# rad50.L, DNA repair protein RAD50.L in Xenopus laevis

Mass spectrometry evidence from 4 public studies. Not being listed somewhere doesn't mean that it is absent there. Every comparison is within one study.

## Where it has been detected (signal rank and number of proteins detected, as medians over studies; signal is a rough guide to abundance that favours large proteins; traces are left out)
• oocytes | no. 2200 of 5100 (1 study)

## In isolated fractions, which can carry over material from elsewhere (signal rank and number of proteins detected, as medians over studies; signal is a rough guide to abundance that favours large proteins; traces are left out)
• egg extract, chromatin | no. 18 of 1100 (2 studies, 7 to 29)

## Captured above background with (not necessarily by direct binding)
• DNA beads vs control, in DNA-bead pull-downs from Xenopus laevis egg extract: 4.7x (n=4)